Title: Danio rerio zmpste24 – CAAX prenyl protease [Q802Z1]

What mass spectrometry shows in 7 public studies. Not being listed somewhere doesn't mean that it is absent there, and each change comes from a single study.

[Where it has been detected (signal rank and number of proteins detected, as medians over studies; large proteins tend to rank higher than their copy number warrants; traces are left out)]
* PAC2 cells  rank 830 of 6400 (1 study)
* liver  rank 1400 of 5200 (1 study)
* larva  rank 2000 of 6000 (1 study)
* sperm  rank 2000 of 4700 (1 study)
* atrium  rank 2300 of 5300 (1 study)
* ventricle  rank 2400 of 5000 (1 study)
* eye  rank 1800 of 2700 (1 study)
* larval trunk  rank 3300 of 5700 (1 study)